Akkermansia muciniphila argG Argininosuccinate synthase

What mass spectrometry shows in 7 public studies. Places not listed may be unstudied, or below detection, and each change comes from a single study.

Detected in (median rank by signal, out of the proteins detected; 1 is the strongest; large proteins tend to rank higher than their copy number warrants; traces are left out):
cultured cells	no. 94 of 1300 (5 studies, 55 to 370)
feces (Mus musculus with Bacteroides caecimuris with Akkermansia muciniphila)	no. 1100 of 3900 (1 study)

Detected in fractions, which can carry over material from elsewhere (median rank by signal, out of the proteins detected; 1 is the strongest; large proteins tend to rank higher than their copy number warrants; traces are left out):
cultured cells, EV-free supernatant	no. 28 of 1000 (1 study)

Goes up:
feces of gnotobiotic mice colonized with Bacteroides caecimuris; added Akkermansia muciniphila vs Bacteroides caecimuris alone, in control mice: quantified only in wild type, +Akkermansia (n=6)
feces of gnotobiotic mice colonized with Bacteroides caecimuris; added Akkermansia muciniphila vs Bacteroides caecimuris alone, in Hsp60-deleted mice: quantified only in Hsp60 deletion, +Akkermansia (n=6)

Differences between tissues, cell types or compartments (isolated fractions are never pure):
secreted fractions of Akkermansia muciniphila culture medium; extracellular vesicles vs EV-free supernatant: 37-fold lower (n=3)